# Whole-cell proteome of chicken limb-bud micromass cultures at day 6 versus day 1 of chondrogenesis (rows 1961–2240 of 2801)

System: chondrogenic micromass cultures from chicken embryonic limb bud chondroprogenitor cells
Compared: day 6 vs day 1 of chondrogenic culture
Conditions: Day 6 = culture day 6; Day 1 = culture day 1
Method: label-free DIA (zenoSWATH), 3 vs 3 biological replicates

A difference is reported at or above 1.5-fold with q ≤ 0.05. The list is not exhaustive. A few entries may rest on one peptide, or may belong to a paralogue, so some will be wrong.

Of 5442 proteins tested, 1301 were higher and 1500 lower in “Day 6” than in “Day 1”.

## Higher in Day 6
gene,description,factor,same direction in,q
CDC42,Cell division control protein 42 homolog,1.8-fold,3/3,1e-05
ATP5S,"ATP synthase subunit s, mitochondrial",1.8-fold,3/3,2e-05
LTA4H,Leukotriene A(4) hydrolase,1.8-fold,3/3,4e-06
TPD52,Uncharacterized protein,1.8-fold,3/3,3e-05
A0A3Q2U3S6,Protoporphyrinogen oxidase,1.8-fold,3/3,0.0002
DHRS7B,Uncharacterized protein,1.8-fold,3/3,4e-05
NEK7,Protein kinase domain-containing protein,1.8-fold,3/3,0.0006
ANO5,Anoctamin,1.8-fold,3/3,0.0006
MAN2A2,Alpha-mannosidase,1.8-fold,3/3,0.01
RAB21,Ras-related protein Rab-21,1.8-fold,3/3,6e-06
SDHC,"Succinate dehydrogenase cytochrome b560 subunit, mitochondrial",1.8-fold,3/3,7e-06
PSMA4,Proteasome subunit alpha type,1.8-fold,3/3,1e-05
RPN2,Dolichyl-diphosphooligosaccharide--protein glycosyltransferase subunit 2,1.7-fold,3/3,1e-05
SLC30A9,Solute carrier family 30 member 9,1.7-fold,3/3,0.01
cRac1B,small monomeric GTPase,1.7-fold,3/3,0.002
LACTB2,Beta-lactamase-like protein 2,1.7-fold,3/3,0.0006
MYH9,Myosin-9,1.7-fold,3/3,4e-06
A0A3Q2TZC2,ADP ribosylation factor like GTPase 5A,1.7-fold,3/3,0.02
PSMA6,Proteasome subunit alpha type,1.7-fold,3/3,2e-05
PSMA2,Proteasome subunit alpha type,1.7-fold,3/3,3e-06
AP3M1,AP-3 complex subunit mu-1,1.7-fold,3/3,2e-05
PTGES3L,CS domain-containing protein,1.7-fold,3/3,0.02
RCJMB04_7o7,FYVE-type domain-containing protein,1.7-fold,3/3,0.006
NEDD1,WD_REPEATS_REGION domain-containing protein,1.7-fold,3/3,0.002
ERLIN1,PHB domain-containing protein,1.7-fold,3/3,2e-05
SLC31A1,Copper transporter,1.7-fold,3/3,0.003
DPP9,Uncharacterized protein,1.7-fold,3/3,2e-05
MGST3,Uncharacterized protein,1.7-fold,3/3,0.0001
SOAT1,O-acyltransferase,1.7-fold,3/3,5e-05
PCBD2,4a-hydroxytetrahydrobiopterin dehydratase,1.7-fold,3/3,2e-05
ARFGAP3,Arf-GAP domain-containing protein,1.7-fold,3/3,0.0002
LMAN2L,L-type lectin-like domain-containing protein,1.7-fold,3/3,4e-05
VPS13A,Uncharacterized protein,1.7-fold,3/3,0.01
IQSEC1,SEC7 domain-containing protein,1.7-fold,3/3,0.0002
TXNRD1,Thioredoxin-disulfide reductase,1.7-fold,3/3,0.0006
ACTN2,Alpha-actinin-2,1.7-fold,3/3,0.0003
ITSN1,Uncharacterized protein,1.7-fold,3/3,0.0003
ERLIN2,PHB domain-containing protein,1.7-fold,3/3,5e-06
AP1B1,AP complex subunit beta,1.7-fold,3/3,4e-06
CDS2,Phosphatidate cytidylyltransferase,1.7-fold,3/3,0.0003
PM5,SpaA domain-containing protein,1.7-fold,3/3,3e-05
CLTC,Clathrin heavy chain,1.7-fold,3/3,1e-05
GOLGA4,GRIP domain-containing protein,1.7-fold,3/3,0.001
LLGL2,LLGL domain-containing protein,1.7-fold,3/3,0.02
EPB41,FERM domain-containing protein,1.7-fold,3/3,0.0005
CHM,Uncharacterized protein,1.7-fold,3/3,2e-05
HS1BP3,PX domain-containing protein,1.7-fold,3/3,0.009
RCJMB04_3f15,EF-hand domain-containing protein,1.7-fold,3/3,1e-05
APOOL,MICOS complex subunit,1.7-fold,3/3,6e-05
HSD17B2,Uncharacterized protein,1.7-fold,3/3,0.004
EIF2A,Eukaryotic translation initiation factor 2A,1.7-fold,3/3,1e-05
AGPAT4,PlsC domain-containing protein,1.7-fold,3/3,0.02
VPS26A,Uncharacterized protein,1.7-fold,3/3,1e-05
RCJMB04_30l19,Ribose-5-phosphate isomerase,1.7-fold,3/3,6e-05
DDHD1,DDHD domain-containing protein,1.7-fold,3/3,0.0002
C2H18ORF8,Mic1 domain-containing protein,1.7-fold,3/3,0.03
PSMB3,Proteasome subunit beta,1.7-fold,3/3,2e-05
ADRM1,Proteasomal ubiquitin receptor ADRM1,1.7-fold,3/3,8e-06
CADPS2,Uncharacterized protein,1.7-fold,3/3,0.006
MFGE8,Uncharacterized protein,1.7-fold,3/3,9e-05
FNTA,Uncharacterized protein,1.7-fold,3/3,3e-05
RDX,Radixin,1.7-fold,3/3,5e-06
AP3B1,AP-3 complex subunit beta,1.7-fold,3/3,7e-06
DFNA5,Non-syndromic hearing impairment protein 5 homolog,1.7-fold,3/3,0.0007
ADGRG6,Uncharacterized protein,1.7-fold,3/3,7e-05
RCJMB04_30j20,WD repeat and FYVE domain-containing protein 1,1.7-fold,3/3,0.0009
CUL5,CULLIN_2 domain-containing protein,1.7-fold,3/3,4e-05
PIGT,Uncharacterized protein,1.7-fold,3/3,3e-05
MDH2,Malate dehydrogenase,1.7-fold,3/3,9e-06
ALDH3A2,Aldehyde dehydrogenase,1.7-fold,3/3,4e-05
ABHD11,AB hydrolase-1 domain-containing protein,1.7-fold,3/3,0.02
SH3BGRL3,SH3 domain-binding glutamic acid-rich-like protein,1.7-fold,3/3,0.0001
ECHDC1,Ethylmalonyl-CoA decarboxylase,1.7-fold,3/3,0.0004
UNC119B,GMP_PDE_delta domain-containing protein,1.7-fold,3/3,9e-06
ARMT1,Sugar phosphate phosphatase,1.7-fold,3/3,7e-05
GORASP2,Uncharacterized protein,1.7-fold,3/3,3e-05
GPHN,Domain E,1.7-fold,3/3,9e-05
C2CD5,C2 domain-containing protein,1.7-fold,3/3,0.0006
NANS,AFP-like domain-containing protein,1.7-fold,3/3,0.001
ENPP4,AP3A hydrolase,1.7-fold,3/3,0.02
SDF2,Uncharacterized protein,1.7-fold,3/3,0.001
ALDH18A1,Delta-1-pyrroline-5-carboxylate synthase,1.7-fold,3/3,7e-05
AASS,Lysine ketoglutarate reductase,1.7-fold,3/3,0.006
ELP6,Elongator complex protein 6,1.7-fold,3/3,0.006
TMX2,Thioredoxin domain-containing protein,1.7-fold,3/3,0.0001
PTPA,Serine/threonine-protein phosphatase 2A activator,1.7-fold,3/3,7e-06
A4ZZ65,Calpain,1.7-fold,3/3,1e-05
COI,Cytochrome c oxidase subunit 1,1.7-fold,3/3,0.002
STXBP5,Uncharacterized protein,1.7-fold,3/3,0.05
Q90WF1,Filamin,1.7-fold,3/3,4e-06
A0A1D5PCD2,A2M_recep domain-containing protein,1.7-fold,3/3,0.005
CCDC25,Coiled-coil domain-containing protein 25,1.7-fold,3/3,4e-05
TM9SF2,Transmembrane 9 superfamily member,1.7-fold,3/3,1e-05
HNRNPD,Uncharacterized protein,1.7-fold,3/3,3e-06
C33H12orf10,Uncharacterized protein,1.7-fold,3/3,6e-05
CISD2,ZnF_CDGSH domain-containing protein,1.7-fold,3/3,2e-05
MAP3K5,Mitogen-activated protein kinase kinase kinase,1.7-fold,3/3,0.02
LOC100857622,EXPERA domain-containing protein,1.7-fold,3/3,3e-05
UBE2V2,Ubiquitin-conjugating enzyme E2 variant 2,1.7-fold,3/3,7e-05
ARPC1A,Actin-related protein 2/3 complex subunit,1.7-fold,3/3,1e-05
POLR2J,RNA_pol_L_2 domain-containing protein,1.7-fold,3/3,0.007
TRMT11,tRNA (guanine(10)-N2)-methyltransferase homolog,1.7-fold,3/3,0.01
RCJMB04_23h2,Serine/threonine-protein phosphatase,1.7-fold,3/3,1e-05
NPLOC4,MPN domain-containing protein,1.7-fold,3/3,8e-05
ISYNA1,Inositol-3-phosphate synthase,1.7-fold,3/3,2e-05
UGGT1,Uncharacterized protein,1.7-fold,3/3,8e-06
LOC424109,Uncharacterized protein,1.7-fold,3/3,0.0006
REXO2,Exonuclease domain-containing protein,1.7-fold,3/3,0.0002
NIPSNAP3A,Uncharacterized protein,1.7-fold,3/3,0.0006
ATP1B3,Sodium/potassium-transporting ATPase subunit beta,1.7-fold,3/3,8e-06
BBS9,Uncharacterized protein,1.7-fold,3/3,0.02
RMND1,DUF155 domain-containing protein,1.7-fold,3/3,0.003
H-RAS,Neuroblastoma RAS viral oncogene-like protein,1.7-fold,3/3,9e-06
CAPN5,Uncharacterized protein,1.7-fold,3/3,0.05
DBI,Acyl-CoA-binding protein,1.7-fold,3/3,0.01
LOC107057078,Aldedh domain-containing protein,1.7-fold,3/3,6e-06
SEPTIN11,Septin,1.7-fold,3/3,4e-05
TPST1,Protein-tyrosine sulfotransferase,1.7-fold,3/3,0.01
LOC107049719,Proteasome subunit beta,1.7-fold,3/3,7e-05
DLAT,Acetyltransferase component of pyruvate dehydrogenase complex,1.7-fold,3/3,6e-06
SCCPDH,Sacchrp_dh_NADP domain-containing protein,1.7-fold,3/3,7e-06
DST,Uncharacterized protein,1.7-fold,3/3,0.02
CPD,Carboxypeptidase D,1.7-fold,3/3,9e-05
FUNDC2,Uncharacterized protein,1.7-fold,3/3,0.0001
CCDC102A,Myosin_tail_1 domain-containing protein,1.7-fold,3/3,0.003
GALNT1,Polypeptide N-acetylgalactosaminyltransferase,1.7-fold,3/3,3e-05
aldolase,Fructose-bisphosphate aldolase,1.7-fold,3/3,0.003
KATNB1,Katanin p80 WD40 repeat-containing subunit B1,1.7-fold,3/3,0.005
OGFR,OGFr_N domain-containing protein,1.7-fold,3/3,0.03
Q90576,450 kDa protein,1.7-fold,3/3,0.0005
RPN1,Dolichyl-diphosphooligosaccharide--protein glycosyltransferase subunit 1,1.7-fold,3/3,5e-06
CAB39,Uncharacterized protein,1.7-fold,3/3,2e-05
PSMB4,Proteasome subunit beta,1.7-fold,3/3,2e-05
GNA11,Uncharacterized protein,1.7-fold,3/3,9e-06
ACSF2,Uncharacterized protein,1.7-fold,3/3,4e-05
MDH1,Cytosolic malate dehydrogenase,1.7-fold,3/3,2e-05
SORCS2,PKD domain-containing protein,1.7-fold,3/3,0.003
GTF2A1,General transcription facter IIA subunit 1 variant 1,1.7-fold,3/3,0.0009
F1NWQ8,Uncharacterized protein,1.7-fold,3/3,0.04
LOC422151,Uncharacterized protein,1.7-fold,3/3,0.0005

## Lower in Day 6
gene name,protein,factor,same direction in,q
ATRX,ATP-dependent helicase ATRX,1.9-fold,3/3,8e-06
MYEF2,Uncharacterized protein,1.9-fold,3/3,4e-06
MDN1,Midasin,1.9-fold,3/3,1e-05
MRPL18,Uncharacterized protein,1.9-fold,3/3,0.0004
SRP68,Signal recognition particle subunit SRP68,1.9-fold,3/3,0.0002
A0A1D5PCT0,ENT domain-containing protein,1.9-fold,2/2,0.01
CTNNBL1,DUF1716 domain-containing protein,1.9-fold,3/3,4e-06
EBF3,IPT/TIG domain-containing protein,1.9-fold,3/3,0.01
EPN2,ENTH domain-containing protein,1.9-fold,3/3,0.0002
DCUN1D5,DCN1-like protein,1.9-fold,3/3,0.0007
ERAL1,ERA-like protein 1,1.9-fold,3/3,0.0008
DHX33,Uncharacterized protein,1.9-fold,3/3,0.0008
TSFM,EF_TS domain-containing protein,1.9-fold,3/3,5e-06
R4GH87,Uncharacterized protein,1.9-fold,3/3,0.0009
A0A3Q2UHT5,S-AdoMet_synt_C domain-containing protein,1.9-fold,3/3,0.0007
LARP1,HTH La-type RNA-binding domain-containing protein,1.9-fold,3/3,1e-05
SUGP2,Uncharacterized protein,1.9-fold,3/3,5e-05
ZDHHC20,Palmitoyltransferase,1.9-fold,3/3,0.003
GAS2,Uncharacterized protein,1.9-fold,3/3,7e-05
FAM32A,Uncharacterized protein,1.9-fold,3/3,0.003
EXT1,Uncharacterized protein,1.9-fold,2/2,0.006
CYP27C1,Uncharacterized protein,1.9-fold,3/3,0.0004
NSA2,Ribosome biogenesis protein NSA2 homolog,1.9-fold,3/3,1e-05
MAPRE3,Uncharacterized protein,1.9-fold,3/3,0.0004
Alx-4,Paired type homeodomain protein,1.9-fold,3/3,1e-05
PDHB,Pyruvate dehydrogenase E1 component subunit beta,1.9-fold,3/3,4e-05
BCAP31,Endoplasmic reticulum transmembrane protein,1.9-fold,3/3,7e-05
NSUN5,SAM_MT_RSMB_NOP domain-containing protein,1.9-fold,3/3,0.01
GOLPH3,Uncharacterized protein,1.9-fold,3/3,0.0002
LOC776273,"1-phosphatidylinositol 4,5-bisphosphate phosphodiesterase gamma",1.9-fold,3/3,0.0003
COMMD5,COMM domain-containing protein 5,1.9-fold,3/3,0.04
BCR,Uncharacterized protein,1.9-fold,3/3,0.05
YJU2,Splicing factor YJU2,1.9-fold,3/3,0.005
BCKDHA,2-oxoisovalerate dehydrogenase subunit alpha,1.9-fold,3/3,0.0002
TRNT1,Uncharacterized protein,1.9-fold,3/3,7e-06
LOC107050474,Uncharacterized protein,1.9-fold,3/3,6e-06
RPL27A,60S ribosomal protein L27a,1.9-fold,3/3,0.0003
POLR1B,DNA-directed RNA polymerase subunit beta,1.9-fold,3/3,9e-05
UBAC2,Ubiquitin-associated domain-containing protein 2,1.9-fold,2/2,0.005
RFC5,AAA domain-containing protein,1.9-fold,3/3,8e-06
NCBP3,Nuclear cap-binding protein subunit 3,1.9-fold,3/3,0.0002
METAP2,Methionine aminopeptidase 2,1.9-fold,3/3,0.002
F1NTL3,HEAT repeat-containing protein 6,1.9-fold,3/3,0.0008
SCAF8,Uncharacterized protein,1.9-fold,3/3,2e-05
CLINT1,ENTH domain-containing protein,1.9-fold,3/3,0.0003
GGPS1,Uncharacterized protein,1.9-fold,2/2,0.003
H1-10,H1.10 linker histone,1.9-fold,3/3,5e-06
LOC107049075,J domain-containing protein,1.9-fold,3/3,3e-06
DDX52,RNA helicase,1.9-fold,3/3,7e-05
RPP38,Ribosomal_L7Ae domain-containing protein,1.9-fold,3/3,0.007
UHRF2,RING-type E3 ubiquitin transferase,1.9-fold,3/3,0.0001
HGS,Hepatocyte growth factor-regulated tyrosine kinase substrate,1.8-fold,3/3,9e-06
POR,NADPH--cytochrome P450 reductase,1.8-fold,3/3,7e-06
CTU2,Cytoplasmic tRNA 2-thiolation protein 2,1.8-fold,3/3,0.0004
LECT1,BRICHOS domain-containing protein,1.8-fold,2/2,0.01
MRPL10,Uncharacterized protein,1.8-fold,3/3,2e-05
NUP160,Uncharacterized protein,1.8-fold,3/3,3e-05
PPP6R2,Uncharacterized protein,1.8-fold,3/3,0.0002
HSP90AB1,Heat shock cognate protein HSP 90-beta,1.8-fold,3/3,3e-06
TUBG1,Tubulin gamma chain,1.8-fold,3/3,8e-05
SSBP2,Single-stranded DNA-binding protein 3,1.8-fold,3/3,0.0001
MAST2,Non-specific serine/threonine protein kinase,1.8-fold,3/3,0.0002
HSPA13,Uncharacterized protein,1.8-fold,3/3,0.0005
DCP1B,mRNA_decap_C domain-containing protein,1.8-fold,3/3,0.04
GOLGA5,Golgin subfamily A member 5,1.8-fold,3/3,0.001
PRRC2B,BAT2_N domain-containing protein,1.8-fold,2/2,0.003
FECH,Ferrochelatase,1.8-fold,3/3,0.0001
ENG,ZP domain-containing protein,1.8-fold,3/3,0.0006
ROBO1,Uncharacterized protein,1.8-fold,3/3,0.0004
DYNLRB1,Dynein light chain roadblock,1.8-fold,3/3,0.0003
STAU1,Double-stranded RNA-binding protein Staufen homolog 2,1.8-fold,3/3,0.0003
F1NPK2,Rod_C domain-containing protein,1.8-fold,2/2,0.003
POP4,Ribonuclease P protein subunit p29,1.8-fold,3/3,0.008
REPS1,Uncharacterized protein,1.8-fold,3/3,0.007
F1NII6,Ribonucloprotein,1.8-fold,3/3,3e-06
XPO5,Importin N-terminal domain-containing protein,1.8-fold,3/3,2e-05
CDK5RAP3,Uncharacterized protein,1.8-fold,3/3,5e-05
TRAPPC6A,Uncharacterized protein,1.8-fold,3/3,2e-05
HADHB,Hydroxyacyl-CoA dehydrogenase trifunctional multienzyme complex subunit beta,1.8-fold,3/3,8e-06
ADD3,Aldolase_II domain-containing protein,1.8-fold,3/3,0.0006
CYB5B,Cytochrome b5 heme-binding domain-containing protein,1.8-fold,3/3,1e-05
YARS2,Tyrosine--tRNA ligase,1.8-fold,3/3,1e-05
PHF10,PHD finger protein 10,1.8-fold,3/3,0.0005
CHTF8,Uncharacterized protein,1.8-fold,3/3,0.02
GEMIN5,WD_REPEATS_REGION domain-containing protein,1.8-fold,3/3,5e-05
MRPL12,Uncharacterized protein,1.8-fold,3/3,0.005
DUS1L,Dus domain-containing protein,1.8-fold,3/3,0.004
DIMT1,rRNA adenine N(6)-methyltransferase,1.8-fold,3/3,0.0001
KIF13A,Uncharacterized protein,1.8-fold,3/3,0.005
MRPS30,Uncharacterized protein,1.8-fold,3/3,0.0007
V9GW33,Matrix-remodelling associated 5,1.8-fold,3/3,0.009
CDC5L,Uncharacterized protein,1.8-fold,3/3,2e-05
SMARCAD1,Uncharacterized protein,1.8-fold,3/3,0.01
VRK3,Protein kinase domain-containing protein,1.8-fold,3/3,0.002
CTBP2,Uncharacterized protein,1.8-fold,3/3,2e-06
RPLP2,60S acidic ribosomal protein P2,1.8-fold,3/3,0.001
TJP1,Uncharacterized protein,1.8-fold,3/3,2e-05
FOXK1,Uncharacterized protein,1.8-fold,3/3,0.0008
MED12,Med12 domain-containing protein,1.8-fold,3/3,0.001
DDX10,RNA helicase,1.8-fold,3/3,0.0003
A0A3Q2U0Y0,DNA-directed RNA polymerase,1.8-fold,2/2,0.005
A0A3Q2UE34,AIRS_C domain-containing protein,1.8-fold,3/3,3e-05
DDRGK1,DDRGK domain-containing protein 1,1.8-fold,3/3,0.0002
PDCD5,Uncharacterized protein,1.8-fold,3/3,0.003
SPCS1,Microsomal signal peptidase 12 kDa subunit,1.8-fold,3/3,0.0006
LOC426023,Uncharacterized protein,1.8-fold,3/3,3e-05
ARPC5L,Actin-related protein 2/3 complex subunit 5,1.8-fold,3/3,0.0003
SIN3A,HDAC_interact domain-containing protein,1.8-fold,3/3,7e-06
SAP30BP,Uncharacterized protein,1.8-fold,3/3,0.001
MSI1,Uncharacterized protein,1.8-fold,3/3,6e-05
SRSF6,Uncharacterized protein,1.8-fold,3/3,0.0004
POR,NADPH--cytochrome P450 reductase,1.8-fold,3/3,4e-05
CD276,Uncharacterized protein,1.8-fold,3/3,0.002
NAV1,AAA domain-containing protein,1.8-fold,3/3,0.001
IPO8,Importin N-terminal domain-containing protein,1.8-fold,3/3,0.002
PPP4R2,Serine/threonine-protein phosphatase 4 regulatory subunit 2,1.8-fold,3/3,0.0003
CPS1,Uncharacterized protein,1.8-fold,3/3,0.0004
ORC5,AAA_16 domain-containing protein,1.8-fold,3/3,0.05
NAP1L1,Uncharacterized protein,1.8-fold,3/3,1e-05
SMARCA1,Uncharacterized protein,1.8-fold,3/3,4e-06
LRCH3,Calponin-homology (CH) domain-containing protein,1.8-fold,2/2,0.02
A0A3Q2U901,XRCC1_N domain-containing protein,1.8-fold,3/3,0.002
MCAM,Uncharacterized protein,1.8-fold,3/3,8e-06
TUBA4B,Tubulin alpha chain,1.8-fold,3/3,3e-05
KCTD15,BTB domain-containing protein,1.8-fold,3/3,1e-05
EIF3K,Eukaryotic translation initiation factor 3 subunit K,1.8-fold,3/3,0.0004
OTUB1,Ubiquitin thioesterase,1.8-fold,3/3,9e-06
PROSER1,Uncharacterized protein,1.8-fold,3/3,0.0007
TUBB2A,Tubulin beta chain,1.8-fold,3/3,4e-05
DDX31,Uncharacterized protein,1.8-fold,3/3,0.004
HK2,Hexokinase,1.8-fold,3/3,4e-06
MAT2A,Methionine adenosyltransferase,1.8-fold,3/3,8e-06
CDK9,Cyclin-dependent kinase 9,1.8-fold,3/3,0.0002
LOC100857197,Uncharacterized protein,1.8-fold,3/3,0.001
RASA2,Uncharacterized protein,1.8-fold,3/3,0.002
PCF11,CID domain-containing protein,1.8-fold,2/2,0.02
ATP6V1H,V-type proton ATPase subunit H,1.8-fold,3/3,0.0001
XPO6,Importin N-terminal domain-containing protein,1.8-fold,3/3,0.002
SLC7A3,AA_permease_C domain-containing protein,1.8-fold,3/3,0.005
FGD3,Uncharacterized protein,1.8-fold,3/3,0.0002